Symplekin (Sym) in Drosophila melanogaster

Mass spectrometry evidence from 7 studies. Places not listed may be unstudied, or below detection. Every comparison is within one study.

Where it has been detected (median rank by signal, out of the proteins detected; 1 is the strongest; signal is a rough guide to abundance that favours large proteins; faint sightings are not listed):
* S2R+ cells: rank 600 of 4200 (1 study)
* preblastoderm embryo extract: rank 910 of 2500 (1 study)
* larva: rank 3300 of 5000 (1 study)
* prepupa: rank 3900 of 6900 (1 study)

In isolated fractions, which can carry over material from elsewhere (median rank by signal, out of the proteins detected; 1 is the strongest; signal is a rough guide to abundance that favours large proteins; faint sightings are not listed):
* embryo, nucleus: rank 600 of 3600 (1 study)
* S2 cells, lipid droplets: rank 730 of 4100 (1 study)
* Kc167 cells, nucleus: rank 910 of 3600 (1 study)

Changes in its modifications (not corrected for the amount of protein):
* K627 SUMOylation (diGly remnant on lysine) (Q8MSU4): ovaries of adult Drosophila melanogaster, Ni-affinity purified and K-GG enriched; 6xHis-SUMO-TR pull-down vs wild-type control pull-down: quantified only in His-SUMO (n=3)